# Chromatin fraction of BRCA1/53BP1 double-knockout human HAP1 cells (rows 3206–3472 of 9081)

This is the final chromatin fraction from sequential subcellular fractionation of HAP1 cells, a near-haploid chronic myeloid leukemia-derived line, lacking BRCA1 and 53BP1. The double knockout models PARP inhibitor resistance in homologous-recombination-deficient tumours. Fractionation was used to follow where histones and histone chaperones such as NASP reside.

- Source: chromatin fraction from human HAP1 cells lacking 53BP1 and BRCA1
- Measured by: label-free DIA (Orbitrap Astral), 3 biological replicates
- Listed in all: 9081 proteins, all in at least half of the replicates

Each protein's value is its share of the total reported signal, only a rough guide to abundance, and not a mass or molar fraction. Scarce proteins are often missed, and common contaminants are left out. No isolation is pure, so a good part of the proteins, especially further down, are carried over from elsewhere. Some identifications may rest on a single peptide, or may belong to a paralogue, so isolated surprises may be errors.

LRRC8A (Volume-regulated anion channel subunit LRRC8A): 23 ppm, known location: cell membrane and lysosome; ENPP4/ENPP7 (Bis(5'-adenosyl)-triphosphatase ENPP4): 23 ppm, known location: cell membrane; ZNF609 (Zinc finger protein 609): 23 ppm, known location: nucleus; INTS14 (Integrator complex subunit 14): 23 ppm, known location: nucleus; PPP1R9A (Neurabin-1): 23 ppm, known location: cytoplasm and cytoskeleton; NTHL1 (Endonuclease III-like protein 1): 23 ppm, known location: nucleus and mitochondrion; SSU72 (RNA polymerase II subunit A C-terminal domain phosphatase SSU72): 23 ppm, known location: nucleus and cytoplasm; P4HA2 (Prolyl 4-hydroxylase subunit alpha-2): 23 ppm, known location: endoplasmic reticulum; CYBC1 (Cytochrome b-245 chaperone 1): 23 ppm, known location: endoplasmic reticulum; ABLIM1 (Actin-binding LIM protein 1): 23 ppm, known location: cytoplasm and cytoskeleton; SMARCAD1 (SWI/SNF-related matrix-associated actin-dependent regulator of chromatin subfamily A containing DEAD/H box 1): 23 ppm, known location: nucleus and chromosome; PMM2 (Phosphomannomutase 2): 23 ppm, known location: cytoplasm.
PLSCR1 (Phospholipid scramblase 1): 23 ppm, known location: cell membrane and nucleus; AGTRAP (Type-1 angiotensin II receptor-associated protein): 23 ppm, known location: endoplasmic reticulum and Golgi; NOB1 (RNA-binding protein NOB1): 23 ppm, known location: nucleus; CNNM4 (Metal transporter CNNM4): 23 ppm, known location: cell membrane; RREB1 (Ras-responsive element-binding protein 1): 23 ppm, known location: nucleus; GLT8D1 (Glycosyltransferase 8 domain-containing protein 1): 23 ppm, known location: membrane; RANBP3 (Ran-binding protein 3): 23 ppm, known location: cytoplasm and nucleus; GOLGA4 (Golgin subfamily A member 4): 23 ppm, known location: cytoplasm and Golgi; FAF1 (FAS-associated factor 1): 23 ppm, known location: nucleus; EIF2B2 (Translation initiation factor eIF2B subunit beta): 23 ppm, known location: cytoplasm and cytosol; FAM177A1 (Protein FAM177A1): 23 ppm; TINF2 (TERF1-interacting nuclear factor 2): 23 ppm, known location: nucleus and chromosome.
CSK (Tyrosine-protein kinase CSK): 23 ppm, known location: cytoplasm and cell membrane; SCCPDH (Saccharopine dehydrogenase-like oxidoreductase): 23 ppm; ZFPL1 (Zinc finger protein-like 1): 23 ppm, known location: Golgi; ACP2 (Lysosomal acid phosphatase): 23 ppm, known location: lysosome; GTF2H4 (General transcription factor IIH subunit 4): 23 ppm, known location: nucleus; UBLCP1 (Ubiquitin-like domain-containing CTD phosphatase 1): 23 ppm, known location: nucleus; POLD2 (DNA polymerase delta subunit 2): 23 ppm, known location: nucleus; KIF14 (Kinesin-like protein KIF14): 23 ppm, known location: nucleus and cytoplasm; GSE1 (Genetic suppressor element 1): 23 ppm; SLC35F6 (Solute carrier family 35 member F6): 23 ppm, known location: mitochondrion and lysosome; PYM1 (Partner of Y14 and mago): 23 ppm, known location: cytoplasm and nucleus; ARID1B (AT-rich interactive domain-containing protein 1B): 23 ppm, known location: nucleus.
LEMD2 (LEM domain-containing protein 2): 23 ppm, known location: nucleus and cytoplasm; HSD17B8 ((3R)-3-hydroxyacyl-CoA dehydrogenase): 23 ppm, known location: mitochondrion; MED7 (Mediator of RNA polymerase II transcription subunit 7): 23 ppm, known location: nucleus; POLR1D (DNA-directed RNA polymerases I and III subunit RPAC2): 23 ppm, known location: nucleus and nucleolus; SIPA1L1 (Signal-induced proliferation-associated 1-like protein 1): 23 ppm, known location: cytoplasm and cytoskeleton; TRIP13 (Pachytene checkpoint protein 2 homolog): 23 ppm; SUDS3 (Sin3 histone deacetylase corepressor complex component SDS3): 23 ppm, known location: nucleus; DHRS7B (Dehydrogenase/reductase SDR family member 7B): 23 ppm, known location: endoplasmic reticulum; KDM5A/KDM5B/KDM5D (Lysine-specific demethylase 5A): 23 ppm, known location: nucleus and nucleolus; ARRB2 (Beta-arrestin-2): 23 ppm, known location: cytoplasm and nucleus; GCLC (Glutamate--cysteine ligase catalytic subunit): 23 ppm; PTCD1 (Pentatricopeptide repeat-containing protein 1, mitochondrial): 23 ppm, known location: mitochondrion.
STEAP3 (Metalloreductase STEAP3): 23 ppm, known location: endosome membrane; POGLUT3 (Protein O-glucosyltransferase 3): 23 ppm, known location: endoplasmic reticulum; SLC39A1 (Zinc transporter ZIP1): 23 ppm, known location: cell membrane and endoplasmic reticulum; NRF1 (Nuclear respiratory factor 1): 23 ppm, known location: nucleus; CUL5 (Cullin-5): 23 ppm, known location: nucleus; AP1S1 (AP-1 complex subunit sigma-1A): 23 ppm, known location: Golgi and cytoplasmic vesicle membrane; DDX20 (Probable ATP-dependent RNA helicase DDX20): 23 ppm, known location: cytoplasm and nucleus; ISYNA1 (Inositol-3-phosphate synthase 1): 23 ppm, known location: cytoplasm; TMEM161A (Transmembrane protein 161A): 22 ppm, known location: membrane; ZC3HC1 (Zinc finger C3HC-type protein 1): 22 ppm, known location: nucleus; TMEM65 (Transmembrane protein 65): 22 ppm, known location: cell membrane and mitochondrion; ABHD12 (Lysophosphatidylserine lipase ABHD12): 22 ppm, known location: endoplasmic reticulum.
SPRYD4 (SPRY domain-containing protein 4): 22 ppm; SDAD1 (Protein SDA1 homolog): 22 ppm, known location: nucleus and nucleolus; SFSWAP (Splicing factor, suppressor of white-apricot homolog): 22 ppm, known location: nucleus; CEP41 (Centrosomal protein of 41 kDa): 22 ppm, known location: cytoplasm and cytoskeleton; SF3B5 (Splicing factor 3B subunit 5): 22 ppm, known location: nucleus; MAP1S (Microtubule-associated protein 1S): 22 ppm, known location: nucleus and cytoplasm; HMGCL (Hydroxymethylglutaryl-CoA lyase, mitochondrial): 22 ppm, known location: mitochondrion and peroxisome; NAT8L (N-acetylaspartate synthetase): 22 ppm, known location: cytoplasm and microsome membrane; PCGF6 (Polycomb group RING finger protein 6): 22 ppm, known location: nucleus; STK35 (Serine/threonine-protein kinase 35): 22 ppm, known location: nucleus and nucleolus; MRPL42 (Large ribosomal subunit protein mL42): 22 ppm, known location: mitochondrion; C11orf98 (Uncharacterized protein C11orf98): 22 ppm.
UQCRH (Cytochrome b-c1 complex subunit 6, mitochondrial): 22 ppm, known location: mitochondrion; SALL3/SALL1/SALL2 (Sal-like protein 3): 22 ppm, known location: nucleus; ATL2 (Atlastin-2): 22 ppm, known location: endoplasmic reticulum; CAMK2D/CAMK2G/CAMK2B/… (Calcium/calmodulin-dependent protein kinase type II subunit delta): 22 ppm, known location: cell membrane and sarcolemma; MLH1 (DNA mismatch repair protein Mlh1): 22 ppm, known location: nucleus and chromosome; EPHB2 (Ephrin type-B receptor 2): 22 ppm, known location: cell membrane and cell projection; HGH1 (Protein HGH1 homolog): 22 ppm; CTH (Cystathionine gamma-lyase): 22 ppm, known location: cytoplasm; GOLGA1 (Golgin subfamily A member 1): 22 ppm, known location: Golgi and cytoplasmic vesicle; EHBP1L1 (EH domain-binding protein 1-like protein 1): 22 ppm, known location: endosome; RNPEP (Aminopeptidase B): 22 ppm, known location: secreted; SLC1A3 (Excitatory amino acid transporter 1): 22 ppm, known location: cell membrane.
HMMR (Hyaluronan mediated motility receptor): 22 ppm, known location: cell surface and cytoplasm; RAB11A (Ras-related protein Rab-11A): 22 ppm, known location: cell membrane and endosome membrane; IPO9 (Importin-9): 22 ppm, known location: cytoplasm and nucleus; PARP16 (Protein mono-ADP-ribosyltransferase PARP16): 22 ppm, known location: endoplasmic reticulum; OTUD5 (OTU domain-containing protein 5): 22 ppm, known location: nucleus; APLP2 (Amyloid beta precursor like protein 2): 22 ppm, known location: cell membrane and nucleus; NUDCD3 (NudC domain-containing protein 3): 22 ppm; SENP3 (Sentrin-specific protease 3): 22 ppm, known location: nucleus and nucleolus; CDK5 (Cyclin-dependent kinase 5): 22 ppm, known location: cytoplasm and nucleus; PBX2/PBX1 (Pre-B-cell leukemia transcription factor 2): 22 ppm, known location: nucleus; CAB39 (Calcium-binding protein 39): 22 ppm, known location: cytoplasm; MYORG (Myogenesis-regulating glycosidase): 22 ppm, known location: nucleus and endoplasmic reticulum.
OTUD6B (Deubiquitinase OTUD6B): 22 ppm; TSPAN3 (Tetraspanin-3): 22 ppm, known location: membrane; ITPKB/ITPKA (Inositol-trisphosphate 3-kinase B): 22 ppm, known location: cytoplasm and cytoskeleton; BRD7 (Bromodomain-containing protein 7): 22 ppm, known location: nucleus and chromosome; SFT2D3 (Vesicle transport protein SFT2C): 22 ppm, known location: membrane; RFC1 (Replication factor C subunit 1): 22 ppm, known location: nucleus; OCLN (Occludin): 22 ppm, known location: cell membrane and cell junction; CDC42BPB/CDC42BPA (Serine/threonine-protein kinase MRCK beta): 22 ppm, known location: cytoplasm and cell membrane; SETMAR (Histone-lysine N-methyltransferase SETMAR): 22 ppm, known location: nucleus and chromosome; ABT1 (Activator of basal transcription 1): 22 ppm, known location: nucleus and nucleolus; CCDC6 (Coiled-coil domain-containing protein 6): 22 ppm, known location: cytoplasm and cytoskeleton; GTF3C2 (General transcription factor 3C polypeptide 2): 22 ppm, known location: nucleus.
MEMO1 (Protein MEMO1): 22 ppm; TONSL (Tonsoku-like protein): 22 ppm, known location: nucleus and chromosome; ILVBL (2-hydroxyacyl-CoA lyase 2): 22 ppm, known location: endoplasmic reticulum; GLA (Alpha-galactosidase A): 22 ppm, known location: lysosome; DUSP12 (Dual specificity protein phosphatase 12): 22 ppm, known location: nucleus and cytoplasm; PEX3 (Peroxisomal biogenesis factor 3): 22 ppm, known location: peroxisome; FGFR1/FGFR2/FGFR4/… (Fibroblast growth factor receptor 1): 22 ppm, known location: cell membrane and nucleus; TIMM17B (Mitochondrial import inner membrane translocase subunit Tim17-B): 22 ppm, known location: mitochondrion; GCAT (2-amino-3-ketobutyrate coenzyme A ligase, mitochondrial): 22 ppm, known location: mitochondrion and nucleus; POLD3 (DNA polymerase delta subunit 3): 22 ppm, known location: cytoplasm and nucleus; VMA21 (Vacuolar ATPase assembly integral membrane protein VMA21): 22 ppm, known location: endoplasmic reticulum and cytoplasmic vesicle; BDH2 (Dehydrogenase/reductase SDR family member 6): 22 ppm, known location: cytoplasm.
ATP6V0A2 (V-type proton ATPase 116 kDa subunit a 2): 22 ppm, known location: cell membrane and endosome membrane; SQOR (Sulfide:quinone oxidoreductase, mitochondrial): 22 ppm, known location: mitochondrion; SELENOS (Selenoprotein S): 22 ppm, known location: endoplasmic reticulum and cytoplasm; UNC119B (Protein unc-119 homolog B): 22 ppm, known location: cell projection and cilium; LYRM4 (LYR motif-containing protein 4): 22 ppm, known location: mitochondrion and nucleus; TMEM115 (Transmembrane protein 115): 22 ppm, known location: Golgi; SMAD5/SMAD1 (Mothers against decapentaplegic homolog 5): 22 ppm, known location: cytoplasm and nucleus; FERMT2 (Fermitin family homolog 2): 22 ppm, known location: cytoplasm and cell cortex; CACTIN (Splicing factor Cactin): 22 ppm, known location: nucleus and cytoplasm; RBP1 (Retinol-binding protein 1): 22 ppm, known location: cytoplasm and lipid droplet; STEEP1 (STING ER exit protein): 22 ppm, known location: cytoplasm and endoplasmic reticulum; MAP2K4 (Dual specificity mitogen-activated protein kinase kinase 4): 22 ppm, known location: cytoplasm and nucleus.
MNAT1 (CDK-activating kinase assembly factor MAT1): 22 ppm, known location: nucleus; PCM1 (Pericentriolar material 1 protein): 22 ppm, known location: cytoplasm and cytoskeleton; MAPRE2 (Microtubule-associated protein RP/EB family member 2): 22 ppm, known location: cytoplasm and cytoskeleton; KLC2/KLC1 (Kinesin light chain 2): 22 ppm, known location: cytoplasm and cytoskeleton; UBTF (Nucleolar transcription factor 1): 22 ppm, known location: nucleus and nucleolus; PLCG1 (1-phosphatidylinositol 4,5-bisphosphate phosphodiesterase gamma-1): 22 ppm, known location: cell projection and lamellipodium; OIP5 (Protein Mis18-beta): 22 ppm, known location: nucleus and chromosome; CAMKV (CaM kinase-like vesicle-associated protein): 22 ppm, known location: cell membrane and cytoplasmic vesicle membrane; PI4KA (Phosphatidylinositol 4-kinase alpha): 22 ppm, known location: cytoplasm and cell membrane; LONP2 (Lon protease homolog 2, peroxisomal): 22 ppm, known location: peroxisome; AUH (Methylglutaconyl-CoA hydratase, mitochondrial): 21 ppm, known location: mitochondrion; RFX1 (MHC class II regulatory factor RFX1): 21 ppm, known location: nucleus.
RAB4A (Ras-related protein Rab-4A): 21 ppm, known location: membrane and cytoplasm; NUMB (Protein numb homolog): 21 ppm, known location: cell membrane and endosome membrane; SLC1A4 (Neutral amino acid transporter A): 21 ppm, known location: membrane and melanosome; GPN1 (GPN-loop GTPase 1): 21 ppm, known location: cytoplasm and nucleus; MCCC1 (Methylcrotonoyl-CoA carboxylase subunit alpha, mitochondrial): 21 ppm, known location: mitochondrion; GOLT1B (Vesicle transport protein GOT1B): 21 ppm, known location: Golgi; PARP2 (Poly [ADP-ribose] polymerase 2): 21 ppm, known location: nucleus and chromosome; ADAM10 (Disintegrin and metalloproteinase domain-containing protein 10): 21 ppm, known location: cell membrane and Golgi; RPP30 (Ribonuclease P protein subunit p30): 21 ppm, known location: nucleus and nucleolus; INTS15 (Integrator complex subunit 15): 21 ppm, known location: nucleus and chromosome; MRPL33 (Large ribosomal subunit protein bL33m): 21 ppm, known location: mitochondrion; SRFBP1 (Serum response factor-binding protein 1): 21 ppm, known location: cytoplasm and perinuclear region.
RDH10 (Retinol dehydrogenase 10): 21 ppm, known location: microsome membrane and endoplasmic reticulum; EIF2B1 (Translation initiation factor eIF2B subunit alpha): 21 ppm, known location: cytoplasm and cytosol; ARMC10 (Armadillo repeat-containing protein 10): 21 ppm, known location: endoplasmic reticulum and mitochondrion; AP3S1 (AP-3 complex subunit sigma-1): 21 ppm, known location: Golgi and cytoplasmic vesicle membrane; TMEM259 (Membralin): 21 ppm, known location: endoplasmic reticulum; NCAPD3 (Condensin-2 complex subunit D3): 21 ppm, known location: nucleus; SNX5 (Sorting nexin-5): 21 ppm, known location: endosome and early endosome; NELFA (Negative elongation factor A): 21 ppm, known location: nucleus; SLC30A1 (Proton-coupled zinc antiporter SLC30A1): 21 ppm, known location: cell membrane and basolateral cell membrane; MORF4L2 (Mortality factor 4-like protein 2): 21 ppm, known location: nucleus; WBP4 (WW domain-binding protein 4): 21 ppm, known location: nucleus; DDX28 (Probable ATP-dependent RNA helicase DDX28): 21 ppm, known location: nucleus and mitochondrion.
EXD2 (Exonuclease 3'-5' domain-containing protein 2): 21 ppm, known location: mitochondrion and nucleus; YIPF5 (Protein YIPF5): 21 ppm, known location: endoplasmic reticulum and Golgi; RTF1 (RNA polymerase-associated protein RTF1 homolog): 21 ppm, known location: nucleus and nucleoplasm; PCYT1A/PCYT1B (Choline-phosphate cytidylyltransferase A): 21 ppm, known location: cytoplasm and cytosol; NT5DC3 (5'-nucleotidase domain-containing protein 3): 21 ppm; MEAF6 (Chromatin modification-related protein MEAF6): 21 ppm, known location: nucleus and nucleolus; CHDH (Choline dehydrogenase, mitochondrial): 21 ppm, known location: mitochondrion; TMUB1 (Transmembrane and ubiquitin-like domain-containing protein 1): 21 ppm, known location: membrane and postsynaptic cell membrane; CUTC (Copper homeostasis protein cutC homolog): 21 ppm, known location: cytoplasm and nucleus; SNX27 (Sorting nexin-27): 21 ppm, known location: early endosome membrane and cytoplasm; DIP2C (Disco-interacting protein 2 homolog C): 21 ppm; PEX19 (Peroxisomal biogenesis factor 19): 21 ppm, known location: cytoplasm and peroxisome.
HINT2 (Adenosine 5'-monophosphoramidase HINT2): 21 ppm, known location: mitochondrion; SLC38A1 (Sodium-coupled neutral amino acid symporter 1): 21 ppm, known location: cell membrane; ALMS1 (Centrosome-associated protein ALMS1): 21 ppm, known location: cytoplasm and cytoskeleton; THUMPD3 (tRNA (guanine(6)-N(2))-methyltransferase THUMP3): 21 ppm, known location: cytoplasm; INTS12 (Integrator complex subunit 12): 21 ppm, known location: nucleus; GNAI1 (Guanine nucleotide-binding protein G(i) subunit alpha-1): 21 ppm, known location: nucleus and cytoplasm; RAB8B (Ras-related protein Rab-8B): 21 ppm, known location: cell membrane and cytoplasmic vesicle; NIT2 (Omega-amidase NIT2): 21 ppm, known location: cytoplasm; ITGA7 (Integrin alpha-7): 21 ppm, known location: membrane; FKBP9 (Peptidyl-prolyl cis-trans isomerase FKBP9): 21 ppm, known location: endoplasmic reticulum; UBA5 (Ubiquitin-like modifier-activating enzyme 5): 21 ppm, known location: cytoplasm and nucleus; ANKRD29 (Ankyrin repeat domain-containing protein 29): 21 ppm.
NAT10 (RNA cytidine acetyltransferase): 21 ppm, known location: nucleus and nucleolus; AAR2 (Protein AAR2 homolog): 21 ppm; QTRT1 (Queuine tRNA-ribosyltransferase catalytic subunit 1): 21 ppm, known location: cytoplasm and mitochondrion; MTERF3 (Transcription termination factor 3, mitochondrial): 21 ppm, known location: mitochondrion; AIFM2 (Ferroptosis suppressor protein 1): 21 ppm, known location: lipid droplet and cell membrane; REEP2 (Receptor expression-enhancing protein 2): 21 ppm, known location: membrane; TMT1A (Thiol S-methyltransferase TMT1A): 21 ppm, known location: lipid droplet and endoplasmic reticulum; YTHDF1 (YTH domain-containing family protein 1): 21 ppm, known location: cytoplasm and p-body; HAGH (Hydroxyacylglutathione hydrolase, mitochondrial): 21 ppm, known location: mitochondrion and cytoplasm; XK (Endoplasmic reticulum membrane adapter protein XK): 21 ppm, known location: endoplasmic reticulum; SLC31A1 (High affinity copper uptake protein 1): 21 ppm, known location: cell membrane and early endosome membrane; PHAX (Phosphorylated adapter RNA export protein): 21 ppm, known location: nucleus and nucleoplasm.
ARFGAP2 (ADP-ribosylation factor GTPase-activating protein 2): 21 ppm, known location: cytoplasm and Golgi; LRRFIP1 (Leucine-rich repeat flightless-interacting protein 1): 21 ppm, known location: nucleus and cytoplasm; ORC4 (Origin recognition complex subunit 4): 21 ppm, known location: nucleus; CHM/CHML (Rab proteins geranylgeranyltransferase component A 1): 21 ppm, known location: cytoplasm and cytosol; RMDN1 (Regulator of microtubule dynamics protein 1): 21 ppm, known location: cytoplasm and cytoskeleton; DDI2 (Protein DDI1 homolog 2): 21 ppm, known location: cytoplasm and cytosol; TMBIM6 (Bax inhibitor 1): 21 ppm, known location: endoplasmic reticulum; NBN (Nibrin): 21 ppm, known location: nucleus and chromosome; ISOC2 (Isochorismatase domain-containing protein 2): 21 ppm, known location: cytoplasm and nucleus; MRPL53 (Large ribosomal subunit protein mL53): 21 ppm, known location: mitochondrion; GINS1 (DNA replication complex GINS protein PSF1): 21 ppm, known location: nucleus and chromosome; CAPN5 (Calpain-5): 21 ppm.
FAHD2A (Oxaloacetate tautomerase FAHD2A, mitochondrial): 21 ppm, known location: mitochondrion; PLD3 (5'-3' exonuclease PLD3): 21 ppm, known location: endoplasmic reticulum and lysosome; LSM14B (Protein LSM14 homolog B): 20 ppm, known location: cytoplasm and cytoplasmic ribonucleoprotein granule; FTL (Ferritin light chain): 20 ppm, known location: cytoplasmic vesicle and autophagosome; SCP2 (Sterol carrier protein 2): 20 ppm, known location: peroxisome and cytoplasm; CDC42EP1 (Cdc42 effector protein 1): 20 ppm, known location: endomembrane system and cytoplasm; VPS13A (Intermembrane lipid transfer protein VPS13A): 20 ppm, known location: mitochondrion and endoplasmic reticulum; FBXO22 (F-box only protein 22): 20 ppm, known location: cytoplasm and nucleus; EML4 (Echinoderm microtubule-associated protein-like 4): 20 ppm, known location: cytoplasm and cytoskeleton; FLII (Protein flightless-1 homolog): 20 ppm, known location: nucleus and cytoplasm; ORC2 (Origin recognition complex subunit 2): 20 ppm, known location: nucleus; MED4 (Mediator of RNA polymerase II transcription subunit 4): 20 ppm, known location: nucleus.
RSU1 (Ras suppressor protein 1): 20 ppm; NENF (Neudesin): 20 ppm, known location: secreted and extracellular space; TRPM4 (Transient receptor potential cation channel subfamily M member 4): 20 ppm, known location: cell membrane and endoplasmic reticulum; DYNC1LI2 (Cytoplasmic dynein 1 light intermediate chain 2): 20 ppm, known location: cytoplasm and cytoskeleton; GABARAP (Gamma-aminobutyric acid receptor-associated protein): 20 ppm, known location: cytoplasmic vesicle and autophagosome membrane; DPY19L1 (Protein C-mannosyl-transferase DPY19L1): 20 ppm, known location: endoplasmic reticulum; EPB41L5 (Band 4.1-like protein 5): 20 ppm, known location: cytoplasm and cell junction; CERS5 (Ceramide synthase 5): 20 ppm, known location: endoplasmic reticulum; EEFSEC (Selenocysteine-specific elongation factor): 20 ppm, known location: cytoplasm and nucleus; ECSIT (Evolutionarily conserved signaling intermediate in Toll pathway, mitochondrial): 20 ppm, known location: cytoplasm and nucleus; CLDND1 (Claudin domain-containing protein 1): 20 ppm, known location: cell junction and tight junction; ANXA11 (Annexin A11): 20 ppm, known location: cytoplasm and melanosome.
WAC (WW domain-containing adapter protein with coiled-coil): 20 ppm, known location: nucleus; HOXA13 (Homeobox protein Hox-A13): 20 ppm, known location: nucleus; EIF2B5 (Translation initiation factor eIF2B subunit epsilon): 20 ppm, known location: cytoplasm and cytosol; ABI1 (Abl interactor 1): 20 ppm, known location: cytoplasm and nucleus; ZPR1 (Zinc finger protein ZPR1): 20 ppm, known location: nucleus and nucleolus; TIMM21 (Mitochondrial import inner membrane translocase subunit Tim21): 20 ppm, known location: mitochondrion; NR2C1 (Nuclear receptor subfamily 2 group C member 1): 20 ppm, known location: nucleus and pml body; DNAJB6 (DnaJ homolog subfamily B member 6): 20 ppm, known location: cytoplasm and perinuclear region; PGLS (6-phosphogluconolactonase): 20 ppm, known location: cytoplasm; PIAS4 (E3 SUMO-protein ligase PIAS4): 20 ppm, known location: nucleus and pml body; HMBS (Porphobilinogen deaminase): 20 ppm, known location: cytoplasm and cytosol; BABAM2 (BRISC and BRCA1-A complex member 2): 20 ppm, known location: cytoplasm and nucleus.
CCDC137 (Coiled-coil domain-containing protein 137): 20 ppm, known location: chromosome; TMEM11 (Transmembrane protein 11, mitochondrial): 20 ppm, known location: mitochondrion; CHML (Rab proteins geranylgeranyltransferase component A 2): 20 ppm, known location: cytoplasm and cytosol; ARHGAP17 (Rho GTPase-activating protein 17): 20 ppm, known location: membrane and cytoplasm; ZFP91 (E3 ubiquitin-protein ligase ZFP91): 20 ppm, known location: nucleus; POLRMT (DNA-directed RNA polymerase, mitochondrial): 20 ppm, known location: mitochondrion; MCRS1 (Microspherule protein 1): 20 ppm, known location: nucleus and nucleolus; POLR3F (DNA-directed RNA polymerase III subunit RPC6): 20 ppm, known location: nucleus; CBLL1 (E3 ubiquitin-protein ligase Hakai): 20 ppm, known location: nucleus and nucleoplasm; PDK1 ([Pyruvate dehydrogenase (acetyl-transferring)] kinase isozyme 1, mitochondrial): 20 ppm, known location: mitochondrion; TBCE (Tubulin-specific chaperone E): 20 ppm, known location: cytoplasm and cytoskeleton; ORC5 (Origin recognition complex subunit 5): 20 ppm, known location: nucleus and chromosome.
ROBO1 (Roundabout homolog 1): 20 ppm, known location: cell membrane and cell projection; SLC35A2 (UDP-galactose translocator): 20 ppm, known location: endoplasmic reticulum and Golgi; MAPK14/MAPK12/MAPK9/… (Mitogen-activated protein kinase 14): 20 ppm, known location: cytoplasm and nucleus.